Title: TWF1 (Twinfilin actin binding protein 1), Canis lupus

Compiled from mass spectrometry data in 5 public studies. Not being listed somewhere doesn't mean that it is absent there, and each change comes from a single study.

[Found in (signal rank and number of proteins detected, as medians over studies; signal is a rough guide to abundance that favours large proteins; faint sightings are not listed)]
* SI-6 cells (Canis lupus familiaris with Influenza A virus) [#410 of 1300 (1 study)]
* MDCK cells (Canis lupus familiaris with Influenza A virus) [#430 of 1300 (1 study)]
* endothelial colony-forming cells [#1300 of 7200 (1 study)]
* mammary tumor [#1200 of 2000 (1 study)]

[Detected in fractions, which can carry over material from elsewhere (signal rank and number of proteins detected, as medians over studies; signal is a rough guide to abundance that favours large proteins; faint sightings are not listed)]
* jejunum, mucus [#450 of 3500 (1 study)]
* duodenum, mucus [#450 of 3300 (1 study)]
* proximal colon, mucus [#530 of 3200 (1 study)]
* distal colon, mucus [#560 of 3600 (1 study)]
* cecum, mucus [#620 of 2700 (1 study)]
* ileum, mucus [#810 of 3100 (1 study)]

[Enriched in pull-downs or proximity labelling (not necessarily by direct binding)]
* streptavidin pull-downs from canine MDCK cells stably expressing OSBP-TurboID-HA vs streptavidin pull-downs from wild-type canine MDCK cells without TurboID; OSBP-TurboID vs wild-type cells without TurboID: 8.1× (n=3)